## Caenorhabditis elegans Nuclear pore complex protein Nup98-Nup96 (npp-10)

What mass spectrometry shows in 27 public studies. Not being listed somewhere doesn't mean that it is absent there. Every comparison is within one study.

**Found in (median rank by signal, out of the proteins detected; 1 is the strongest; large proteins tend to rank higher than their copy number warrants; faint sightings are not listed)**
• gonad  rank 470 of 2500 (1 study)
• young adult  rank 870 of 5200 (2 studies, 610 to 1100)
• whole animal  rank 940 of 5000 (3 studies, 700 to 1000)
• L4 larva  rank 1300 of 6000 (1 study)
• whole organism  rank 1100 of 4100 (6 studies, 890 to 1800)
• whole body  rank 1600 of 5100 (8 studies, middle half 1200 to 1700)
• intestine  rank 1200 of 1800 (1 study)
• dauer larva  rank 1600 of 3100 (1 study)
• larva  rank 1800 of 3300 (1 study)
• adult worm  rank 1400 of 2100 (1 study)
• gravid adult  rank 1900 of 3400 (1 study)

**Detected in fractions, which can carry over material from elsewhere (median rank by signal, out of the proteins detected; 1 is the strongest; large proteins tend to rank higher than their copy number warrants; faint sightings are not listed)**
• whole animal, insoluble fraction  rank 990 of 3900 (1 study)

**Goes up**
• insoluble fraction of lysate from non-synchronized hsp-17 deletion Caenorhabditis elegans heated at 37 °C | added Sip1 vs no added chaperone | 2.1-fold (n=4)

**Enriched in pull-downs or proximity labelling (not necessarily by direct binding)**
• streptavidin pull-downs of biotinylated proteins from whole Caenorhabditis elegans animals | DAF-16::TurboID pull-down in daf-2(e1370) vs control line pull-down | 39-fold (n=3)
• antiserum co-immunoprecipitations from lysate of mixed-stage Caenorhabditis elegans worms | Sip1 pull-down vs pre-immune serum control, at 20 °C | 2.5-fold (n=3)
• antiserum co-immunoprecipitations from lysate of mixed-stage Caenorhabditis elegans worms | Hsp16.2 pull-down vs pre-immune serum control, at 20 °C | 3-fold (n=3)
• antiserum co-immunoprecipitations from lysate of mixed-stage Caenorhabditis elegans worms | Sip1 pull-down vs pre-immune serum control, at 37 °C | 3.3-fold (n=3)
• antiserum co-immunoprecipitations from lysate of mixed-stage Caenorhabditis elegans worms | Hsp16.2 pull-down vs pre-immune serum control, at 37 °C | 4.1-fold (n=3)
• TurboID proximity-labelling pull-downs from adult Caenorhabditis elegans | TurboID::NPP-14 pull-down vs TurboID::PIE-1 3'UTR control | 62-fold (n=3)

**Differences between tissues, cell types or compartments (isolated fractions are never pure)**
• Caenorhabditis elegans | gonad vs intestine, single-worm tissue | 14-fold higher (n=6)
• Caenorhabditis elegans | gonad vs intestine, tissue pooled from five worms | 4.2-fold higher (n=4)
• Caenorhabditis elegans | gonad vs intestine | 5.2-fold higher (n=3)